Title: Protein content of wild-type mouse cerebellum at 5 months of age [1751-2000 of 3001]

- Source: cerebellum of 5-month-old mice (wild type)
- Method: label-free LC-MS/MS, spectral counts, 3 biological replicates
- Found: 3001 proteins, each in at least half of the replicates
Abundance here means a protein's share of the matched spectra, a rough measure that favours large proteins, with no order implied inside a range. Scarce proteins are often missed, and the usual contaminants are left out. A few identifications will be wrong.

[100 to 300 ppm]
gene,accession
Acp1,Q9D358
Agap2,Q3UHD9
Anxa3,O35639
Aqp4,P55088
Arhgap32,Q811P8
Bcas3,Q8CCN5
Bles03,Q8VD62
Bod1l,E9Q6J5
Bola1,Q9D8S9
Bola2,Q8BGS2
Cadm1,Q8R5M8
Cbr4,Q91VT4
Cc2d1a,Q8K1A6
Cdh15,P33146
Cfdp1,O88271
Clasp1,Q80TV8
Clec2l,P0C7M9
Clpp,O88696
Cmpk2,Q3U5Q7
Cox7a2,P48771
Creld1,Q91XD7
Cryl1,Q99KP3
Ctnnd1,P30999
Ctps1,P70698
Diras1,Q91Z61
Drg2,Q9QXB9
Efl1,Q8C0D5
Eif3j1,Q3UGC7
Eif4g3,Q80XI3
Emb,P21995
Fga,E9PV24
Fnta,Q61239
Frrs1l,B1AXV0
Git2,Q9JLQ2
Gsk3a,Q2NL51
Gstk1,Q9DCM2
Gys1,Q9Z1E4
Hebp1,Q9R257
Hip1,Q8VD75
Ilkap,Q8R0F6
Itfg1,Q99KW9
Kcnma1,Q08460
Lcp1,Q61233
Lgals1,P16045
Lpgat1,Q91YX5
Lypla1,P97823
Map1lc3b,Q9CQV6
Mindy2,Q6PDI6
Mrpl3,Q99N95
Mvp,Q9EQK5
Ncbp1,Q3UYV9
Ndufv3,Q8BK30
Nisch,Q80TM9
Nme3,Q9WV85
Opa3,Q505D7
Pabpc4,Q99LF8
Pdcd10,Q8VE70
Pde1c,Q64338
Pgam5,Q8BX10
Plxna1,P70206
Ppp1r12a,Q9DBR7
Ppp1r12b,Q8BG95
Prmt8,Q6PAK3
Ptgds,O09114
Rbm10,Q99KG3
Reep2,Q8VCD6
Scg3,P47867
Sec62,Q8BU14
Sephs2,P97364
Sestd1,Q80UK0
Slc25a10,Q9QZD8
Slc38a3,Q9DCP2
Snph,Q80U23
Spag1,Q80ZX8
Spryd4,Q91WK1
Stambp,Q9CQ26
Stk38l,Q7TSE6
Thnsl1,Q8BH55
Tns1,E9Q0S6
Tom1,O88746
Tprg1l,Q9DBS2
Trappc13,Q3TIR1
Tsr2,Q8C8T8
Ttc9,Q3V038
Usp39,Q3TIX9
Vps36,Q91XD6
Vps50,Q8CI71
Wbp2,P97765
Ylpm1,Q9R0I7

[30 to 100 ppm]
symbol,accession
Abcb8,Q9CXJ4
Abraxas2,Q3TCJ1
Acss2,Q9QXG4
Ampd3,O08739
Amt,Q8CFA2
Anln,Q8K298
Apba1,B2RUJ5
Apex1,P28352
Aplp2,Q06335
Arfgef3,Q3UGY8
Arhgef12,Q8R4H2
Arhgef2,Q60875
Arpp19,P56212
Atl3,Q91YH5
Atp5mj,P56379
Cacna1g,Q5SUF7
Calcoco1,Q8CGU1
Camk1d,Q8BW96
Cavin1,O54724
Ccdc124,Q9D8X2
Cd200,O54901
Cd81,P35762
Cdc16,Q8R349
Cdipt,Q8VDP6
Cldn11,Q60771
Clic6,Q8BHB9
Cmtm5,Q9D6G9
Cnpy2,Q9QXT0
Cntnap4,Q99P47
Cog7,Q3UM29
Copg2,Q9QXK3
Cops8,Q8VBV7
Coq5,Q9CXI0
Cstf2,Q8BIQ5
Ctps2,P70303
Cyp2d22,Q91W87
Dhodh,O35435
Dhrs13,Q5SS80
Dip2a,Q8BWT5
Dmtn,Q9WV69
Dnaja4,Q9JMC3
Dnajc3,Q91YW3
Dusp3,Q9D7X3
Ecpas,Q6PDI5
Elp1,Q7TT37
Epdr1,Q99M71
Ephx2,P34914
Eri3,Q8C460
Ermp1,Q3UVK0
Esyt2,Q3TZZ7
Extl2,Q9ES89
Fahd1,Q8R0F8
Fbxo2,Q80UW2
Fhit,O89106
Fkbp8,O35465
Flii,Q9JJ28
Fmnl1,Q9JL26
Garnl3,Q3V0G7
Gcdh,Q60759
Gfer,P56213
Gfpt1,P47856
Glipr2,Q9CYL5
Gmppb,Q8BTZ7
Grm3,Q9QYS2
Habp4,Q9JKS5
Hdhd3,Q9CYW4
Hmgn5,Q9JL35
Hsd17b8,P50171
Htra2,Q9JIY5
Isca1,Q9D924
Itgb5,O70309
Jam2,Q9JI59
Klc4,Q9DBS5
Lactb2,Q99KR3
Lnpep,Q8C129
Lrrc40,Q9CRC8
Macrod1,Q922B1
Map4k3,Q99JP0
Mff,Q6PCP5
Mrgprf,Q8VCJ6
Mtch1,Q791T5
Mtcl1,Q3UHU5
Mtmr7,Q9Z2C9
Nab2,Q61127
Ncln,Q8VCM8
Ndufb3,Q9CQZ6
Neo1,P97798
Nfix,P70257
Nptxr,Q99J85
Nrdc,Q8BHG1
Nsun2,Q1HFZ0
Nt5c3a,Q9D020
Nt5m,Q8VCE6
Oga,Q9EQQ9
Oscp1,Q8BHW2
Osgep,Q8BWU5
Otud7b,B2RUR8
Papss1,Q60967
Pcyox1l,Q8C7K6
Pde1b,Q01065
Phf24,Q80TL4
Plbd2,Q3TCN2
Plch2,A2AP18
Plekha6,Q7TQG1
Plpp3,Q99JY8
Pnpla8,Q8K1N1
Ppm1f,Q8CGA0
Prkaa1,Q5EG47
Ptprs,B0V2N1
Pts,Q9R1Z7
Rabl6,Q5U3K5
Ralbp1,Q62172
Rhot2,Q8JZN7
Rimoc1,Q8BR90
Rmdn1,Q9DCV4
Rnf214,Q8BFU3
Rpl22l1,Q9D7S7
Rpl9,P51410
Rtn4ip1,Q924D0
Samhd1,Q60710
Sardh,Q99LB7
Scyl1,Q9EQC5
Sdcbp,O08992
Sdhc,Q9CZB0
Serpinc1,P32261
Sh3bgrl3,Q91VW3
Sik3,Q6P4S6
Skic8,Q9ERF3
Slc16a1,P53986
Slc25a20,Q9Z2Z6
Slc25a46,Q9CQS4
Slc25a51,Q5HZI9
Slc9a7,Q8BLV3
Snap29,Q9ERB0
Snrk,Q8VDU5
Snx17,Q8BVL3
Srgap1,Q91Z69
Srprb,P47758
Stk4,Q9JI11
Strada,Q3UUJ4
Suox,Q8R086
Sv2c,Q69ZS6
Synrg,Q5SV85
Tagln2,Q9WVA4
Tmem132a,Q922P8
Tmsb15l,Q8C0W0
Tnks1bp1,P58871
Tomm40,Q9QYA2
Trappc1,Q5NCF2
Trappc12,Q8K2L8
Tsg101,Q61187
Tspan2,Q922J6
Ttyh1,Q9D3A9
Txndc12,Q9CQU0
Txndc17,Q9CQM5
Ube3a,O08759
Uck1,P52623
Uqcc1,Q9CWU6
Wars2,Q9CYK1
Wasl,Q91YD9
Zc3h11a,Q6NZF1